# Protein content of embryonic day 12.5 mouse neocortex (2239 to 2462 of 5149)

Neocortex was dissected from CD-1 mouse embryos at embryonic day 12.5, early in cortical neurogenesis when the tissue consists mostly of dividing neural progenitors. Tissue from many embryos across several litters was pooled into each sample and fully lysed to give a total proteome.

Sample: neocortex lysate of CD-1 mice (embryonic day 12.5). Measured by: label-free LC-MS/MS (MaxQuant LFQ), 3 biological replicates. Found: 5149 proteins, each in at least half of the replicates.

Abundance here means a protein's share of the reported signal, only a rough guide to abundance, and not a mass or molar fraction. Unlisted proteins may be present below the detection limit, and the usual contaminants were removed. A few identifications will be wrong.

2239. Ubiquitin carboxyl-terminal hydrolase 48 (Usp48)	48 ppm
2240. 5'-deoxynucleotidase HDDC2 (Hddc2)	48 ppm
2241. Clustered mitochondria protein homolog (Cluh)	48 ppm
2242. Integrator complex subunit 2 (Ints2)	48 ppm
2243. Serine/threonine-protein kinase D3 (Prkd3)	48 ppm
2244. E3 ubiquitin-protein ligase MYCBP2 (Mycbp2)	48 ppm
2245. Polyamine-modulated factor 1 (Pmf1)	48 ppm
2246. Nuclear receptor-binding protein (Nrbp1)	48 ppm
2247. AP2-associated protein kinase 1 (Aak1)	48 ppm
2248. MICOS complex subunit Mic19 (Chchd3)	48 ppm
2249. CDKN2A-interacting protein (Cdkn2aip)	48 ppm
2250. Ankycorbin (Rai14)	48 ppm
2251. Thioredoxin-like protein 4A (Txnl4a)	48 ppm
2252. Kininogen-1 (Kng1)	48 ppm
2253. Neuron navigator 1 (Nav1)	48 ppm
2254. Nuclear respiratory factor 1 (Nrf1)	48 ppm
2255. Laminin subunit gamma-1 (Lamc1)	47 ppm
2256. ATP-dependent RNA helicase DHX8 (Dhx8)	47 ppm
2257. Importin subunit alpha-5 (Kpna1)	47 ppm
2258. Plasma membrane calcium-transporting ATPase 1 (Atp2b1)	47 ppm
2259. Secernin-2 (Scrn2)	47 ppm
2260. Beta-adducin (Add2)	47 ppm
2261. TBC1 domain family member 10B (Tbc1d10b)	47 ppm
2262. Receptor-type tyrosine-protein phosphatase S (Ptprs)	47 ppm
2263. Kinase D-interacting substrate of 220 kDa (Kidins220)	47 ppm
2264. Early endosome antigen 1 (Eea1)	47 ppm
2265. Coronin-7 (Coro7)	47 ppm
2266. AMP deaminase 2 (Ampd2)	47 ppm
2267. Glutamate--cysteine ligase catalytic subunit (Gclc)	47 ppm
2268. Synergin gamma (Synrg)	47 ppm
2269. Ras-related protein Rab-21 (Rab21)	47 ppm
2270. Brefeldin A-inhibited guanine nucleotide-exchange protein 1 (Arfgef1)	47 ppm
2271. DNA polymerase epsilon subunit 3 (Pole3)	46 ppm
2272. YTH domain-containing protein 1 (Ythdc1)	46 ppm
2273. E1A-binding protein p400 (Ep400)	46 ppm
2274. Immunoglobulin-binding protein 1 (Igbp1)	46 ppm
2275. Ribosomal biogenesis protein LAS1L (Las1l)	46 ppm
2276. Diphosphoinositol polyphosphate phosphohydrolase 3-beta (Nudt11/Nudt10)	46 ppm
2277. Mitogen-activated protein kinase 8 (Mapk8)	46 ppm
2278. Signal transducing adapter molecule 2 (Stam2)	46 ppm
2279. Coiled-coil domain-containing protein 22 (Ccdc22)	46 ppm
2280. Protein ELYS (Ahctf1)	46 ppm
2281. Annexin A3 (Anxa3)	46 ppm
2282. DnaJ homolog subfamily B member 11 (Dnajb11)	46 ppm
2283. Dystonin (Dst)	46 ppm
2284. Ras-related protein Ral-A (Rala)	46 ppm
2285. Large ribosomal subunit protein eL29 (Rpl29)	46 ppm, detected in 2 of 3
2286. Vacuolar protein sorting-associated protein 16 homolog (Vps16)	46 ppm
2287. Translation initiation factor eIF2B subunit delta (Eif2b4)	46 ppm
2288. CXXC motif containing zinc binding protein (Czib)	46 ppm
2289. Malectin (Mlec)	46 ppm
2290. Nidogen-1 (Nid1)	46 ppm
2291. Plastin-3 (Pls3)	46 ppm
2292. Integrator complex subunit 10 (Ints10)	46 ppm
2293. Putative RNA-binding protein 15B (Rbm15b)	46 ppm
2294. Core-binding factor subunit beta (Cbfb)	46 ppm
2295. DNA repair protein RAD50 (Rad50)	46 ppm
2296. General transcription factor 3C polypeptide 5 (Gtf3c5)	46 ppm
2297. Protein farnesyltransferase subunit beta (Fntb)	46 ppm
2298. Ras-related protein Rap-1A (Rap1a)	46 ppm
2299. Nuclear pore membrane glycoprotein 210 (Nup210)	46 ppm
2300. Recombining binding protein suppressor of hairless (Rbpj)	45 ppm
2301. Casein kinase I isoform epsilon (Csnk1e)	45 ppm
2302. Histone H1.4 (H1-4)	45 ppm
2303. Dynamin-2 (Dnm2)	45 ppm
2304. Regulation of nuclear pre-mRNA domain-containing protein 2 (Rprd2)	45 ppm
2305. Protein Niban 2 (Niban2)	45 ppm
2306. Periodic tryptophan protein 2 homolog (Pwp2)	45 ppm
2307. Palladin (Palld)	45 ppm
2308. Proteasome inhibitor PI31 subunit (Psmf1)	45 ppm
2309. YTH domain-containing family protein 1 (Ythdf1)	45 ppm
2310. Retinoblastoma-binding protein 5 (Rbbp5)	45 ppm
2311. Processing of precursor 1, ribonuclease P/MRP family, (S. cerevisiae) (Pop1)	45 ppm
2312. Zinc finger CCCH domain-containing protein 13 (Zc3h13)	45 ppm
2313. p21-activated protein kinase-interacting protein 1 (Pak1ip1)	45 ppm
2314. RWD domain-containing protein 1 (Rwdd1)	45 ppm
2315. Protein diaphanous homolog 1 (Diaph1)	45 ppm
2316. Ribosomal protein eL22-like 1 (Rpl22l1)	45 ppm
2317. Ribosomal protein S6 kinase alpha-5 (Rps6ka5)	45 ppm
2318. Mediator of DNA damage checkpoint protein 1 (Mdc1)	45 ppm
2319. ERI1 exoribonuclease 3 (Eri3)	45 ppm
2320. DNA excision repair protein ERCC-6-like (Ercc6l)	45 ppm
2321. GDP-mannose 4,6 dehydratase (Gmds)	45 ppm
2322. NADH dehydrogenase [ubiquinone] 1 alpha subcomplex subunit 13 (Ndufa13)	45 ppm
2323. Zinc finger CCCH domain-containing protein 11A (Zc3h11a)	45 ppm
2324. Protein HGH1 homolog (Hgh1)	45 ppm
2325. Medium-chain acyl-CoA ligase ACSF2, mitochondrial (Acsf2)	45 ppm
2326. WD repeat and FYVE domain-containing protein 3 (Wdfy3)	44 ppm
2327. FAS-associated factor 2 (Faf2)	44 ppm
2328. Abl interactor 1 (Abi1)	44 ppm
2329. Methylcrotonoyl-CoA carboxylase beta chain, mitochondrial (Mccc2)	44 ppm
2330. Ubiquitin-like protein 7 (Ubl7)	44 ppm
2331. AP-3 complex subunit mu-1 (Ap3m1)	44 ppm
2332. Protein phosphatase 1 regulatory subunit 21 (Ppp1r21)	44 ppm
2333. Leucine-rich repeat protein SHOC-2 (Shoc2)	44 ppm
2334. DNA replication complex GINS protein PSF2 (Gins2)	44 ppm
2335. 2',5'-phosphodiesterase 12 (Pde12)	44 ppm
2336. Ubiquitin conjugation factor E4 A (Ube4a)	44 ppm
2337. TNF receptor-associated factor 6 (Traf6)	44 ppm
2338. DnaJ homolog subfamily C member 10 (Dnajc10)	44 ppm
2339. Protein phosphatase Slingshot homolog 2 (Ssh2)	44 ppm
2340. PCI domain-containing protein 2 (Pcid2)	44 ppm
2341. Protein pelota homolog (Pelo)	44 ppm
2342. G/T mismatch-specific thymine DNA glycosylase (Tdg)	44 ppm
2343. UPF0696 protein C11orf68 homolog (Bles03)	44 ppm
2344. Protein LYRIC (Mtdh)	44 ppm
2345. Thiopurine S-methyltransferase (Tpmt)	44 ppm
2346. Separin (Espl1)	44 ppm
2347. [F-actin]-monooxygenase MICAL1 (Mical1)	44 ppm
2348. Elongation factor-like GTPase 1 (Efl1)	44 ppm
2349. Breast cancer anti-estrogen resistance protein 1 (Bcar1)	44 ppm
2350. Arginine/serine-rich coiled-coil protein 2 (Rsrc2)	43 ppm
2351. Small ribosomal subunit protein uS12 (Rps23)	43 ppm
2352. Serine/threonine-protein kinase DCLK2 (Dclk2)	43 ppm
2353. Exocyst complex component 5 (Exoc5)	43 ppm
2354. LIM and senescent cell antigen-like-containing domain protein (Lims1)	43 ppm
2355. Neuronal cell adhesion molecule (Nrcam)	43 ppm
2356. Zinc finger C3HC-type protein 1 (Zc3hc1)	43 ppm
2357. DCN1-like protein 5 (Dcun1d5)	43 ppm
2358. Kelch domain-containing protein 2 (Klhdc2)	43 ppm
2359. Complex I assembly factor ACAD9, mitochondrial (Acad9)	43 ppm
2360. Protein kinase C and casein kinase substrate in neurons protein 2 (Pacsin2)	43 ppm
2361. Golgin subfamily A member 2 (Golga2)	43 ppm
2362. Peptidyl-prolyl cis-trans isomerase G (Ppig)	43 ppm
2363. Coilin (Coil)	43 ppm
2364. Mitochondrial import inner membrane translocase subunit Tim8 A (Timm8a1)	43 ppm
2365. Armadillo repeat-containing protein 6 (Armc6)	43 ppm
2366. Mitochondrial import inner membrane translocase subunit TIM50 (Timm50)	43 ppm
2367. ADP-ribosylation factor 6 (Arf6)	43 ppm
2368. Lanosterol synthase (Lss)	43 ppm
2369. Ribulose-phosphate 3-epimerase (Rpe)	43 ppm
2370. Peroxisomal targeting signal 1 receptor (Pex5)	43 ppm
2371. Regulatory-associated protein of mTOR (Rptor)	43 ppm
2372. RNA polymerase-associated protein LEO1 (Leo1)	43 ppm
2373. Ras-related protein Rab-3A (Rab3a)	43 ppm
2374. Protein NEDD1 (Nedd1)	43 ppm
2375. FMR1-interacting protein NUFIP2 (Nufip2)	43 ppm
2376. Mediator of RNA polymerase II transcription subunit 24 (Med24)	43 ppm
2377. Gamma-adducin (Add3)	43 ppm
2378. Engulfment and cell motility protein 2 (Elmo2)	43 ppm
2379. AT-rich interactive domain-containing protein 2 (Arid2)	42 ppm
2380. Cyclin-dependent kinase inhibitor 1B (Cdkn1b)	42 ppm
2381. DNA-directed RNA polymerase II subunit RPB9 (Polr2i)	42 ppm
2382. 2-aminoethanethiol dioxygenase (Ado)	42 ppm
2383. SEC14 domain and spectrin repeat-containing protein 1 (Sestd1)	42 ppm
2384. Ring finger protein 113A2 (Rnf113a2)	42 ppm
2385. PRA1 family protein 3 (Arl6ip5)	42 ppm
2386. CCR4-NOT transcription complex subunit 10 (Cnot10)	42 ppm
2387. 1,5-anhydro-D-fructose reductase (Akr1e2)	42 ppm
2388. Glutamate-rich WD repeat-containing protein 1 (Grwd1)	42 ppm
2389. DNA polymerase beta (Polb)	42 ppm
2390. Translocon-associated protein subunit alpha (Ssr1)	42 ppm
2391. BTB/POZ domain-containing protein KCTD12 (Kctd12)	42 ppm
2392. Dual specificity mitogen-activated protein kinase kinase 4 (Map2k4)	42 ppm
2393. Protein kinase C iota type (Prkci)	42 ppm
2394. Formin-binding protein 4 (Fnbp4)	42 ppm
2395. Signal recognition particle 9 kDa protein (Srp9)	42 ppm
2396. La-related protein 7 (Larp7)	42 ppm
2397. Glutathione synthetase (Gss)	42 ppm
2398. Migration and invasion enhancer 1 (Mien1)	42 ppm
2399. Polycomb protein Suz12 (Suz12)	42 ppm
2400. Mothers against decapentaplegic homolog 2 (Smad2)	42 ppm
2401. Terminal uridylyltransferase 4 (Tut4)	42 ppm
2402. Cytoplasmic protein NCK2 (Nck2)	42 ppm
2403. Microtubule-associated serine/threonine-protein kinase 1 (Mast1)	42 ppm
2404. Protein ZNRD2 (Znrd2)	42 ppm
2405. Glypican-6 (Gpc6)	42 ppm
2406. Surfeit locus protein 4 (Surf4)	42 ppm
2407. Protein zyg-11 homolog B (Zyg11b)	41 ppm
2408. Ubiquitin-conjugating enzyme E2 Q1 (Ube2q1)	41 ppm
2409. Histone H1.5 (H1-5)	41 ppm
2410. LIM domain-binding protein 1 (Ldb1)	41 ppm
2411. Ribonuclease H2 subunit B (Rnaseh2b)	41 ppm
2412. Charged multivesicular body protein 1B2 (Chmp1b2)	41 ppm
2413. Negative elongation factor D (Nelfcd)	41 ppm
2414. Protein MIX23 (Mix23)	41 ppm
2415. Integrator complex subunit 13 (IntS13)	41 ppm
2416. PRA1 family protein 2 (Praf2)	41 ppm
2417. Testis-expressed protein 10 (Tex10)	41 ppm
2418. Zinc transporter ZIP10 (Slc39a10)	41 ppm
2419. Large ribosomal subunit protein eL42 (Rpl36a)	41 ppm
2420. Neuronal membrane glycoprotein M6-b (Gpm6b)	41 ppm
2421. DNA-directed RNA polymerases I, II, and III subunit RPABC5 (Polr2l)	41 ppm
2422. Neurolysin, mitochondrial (Nln)	41 ppm
2423. NADH dehydrogenase [ubiquinone] iron-sulfur protein 7, mitochondrial (Ndufs7)	41 ppm
2424. Vang-like protein 2 (Vangl2)	41 ppm
2425. Isoamyl acetate-hydrolyzing esterase 1 homolog (Iah1)	41 ppm
2426. Diphosphomevalonate decarboxylase (Mvd)	41 ppm
2427. Probable ATP-dependent RNA helicase DDX20 (Ddx20)	41 ppm
2428. Caldesmon 1 (Cald1)	41 ppm
2429. Exocyst complex component 7 (Exoc7)	41 ppm
2430. Endophilin-B2 (Sh3glb2)	41 ppm
2431. DNA/RNA-binding protein KIN17 (Kin)	41 ppm
2432. Nucleolar protein 6 (Nol6)	41 ppm
2433. Alpha-endosulfine (Ensa)	41 ppm
2434. Frataxin, mitochondrial (Fxn)	41 ppm
2435. Zinc finger, MYND-type containing 8 (Zmynd8)	41 ppm
2436. Pre-mRNA-splicing regulator WTAP (Wtap)	40 ppm
2437. MICOS complex subunit MIC13 (Micos13)	40 ppm
2438. Histone chaperone ASF1B (Asf1b)	40 ppm
2439. Protein farnesyltransferase/geranylgeranyltransferase type-1 subunit alpha (Fnta)	40 ppm
2440. Neurochondrin (Ncdn)	40 ppm
2441. Chromodomain-helicase-DNA-binding protein 2 (Chd2)	40 ppm
2442. Glutamine and serine-rich protein 1 (Qser1)	40 ppm
2443. Propionyl-CoA carboxylase beta chain, mitochondrial (Pccb)	40 ppm
2444. WD repeat-containing protein 26 (Wdr26)	40 ppm
2445. Zinc finger protein 148 (Znf148)	40 ppm
2446. Zyxin (Zyx)	40 ppm
2447. 3-hydroxyisobutyryl-CoA hydrolase, mitochondrial (Hibch)	40 ppm
2448. Exosome complex component RRP45 (Exosc9)	40 ppm
2449. Kinesin-like protein KIF2C (Kif2c)	40 ppm
2450. G-protein coupled receptor-associated sorting protein 1 (Gprasp1)	40 ppm
2451. CDK5 regulatory subunit-associated protein 3 (Cdk5rap3)	40 ppm
2452. TGF-beta-activated kinase 1 and MAP3K7-binding protein 1 (Tab1)	40 ppm
2453. Glycine cleavage system H protein, mitochondrial (Gcsh)	40 ppm
2454. Very-long-chain (3R)-3-hydroxyacyl-CoA dehydratase 3 (Hacd3)	40 ppm
2455. mRNA (2'-O-methyladenosine-N(6)-)-methyltransferase (Pcif1)	40 ppm
2456. Apoptotic protease-activating factor 1 (Apaf1)	40 ppm
2457. Vacuolar protein-sorting-associated protein 36 (Vps36)	39 ppm
2458. Zinc finger CCHC domain-containing protein 8 (Zcchc8)	39 ppm
2459. H1 histone family, member X (H1f10)	39 ppm
2460. Telomeric repeat-binding factor 2-interacting protein 1 (Terf2ip)	39 ppm
2461. Actin nucleation-promoting factor WASL (Wasl)	39 ppm
2462. Alpha-mannosidase 2C1 (Man2c1)	39 ppm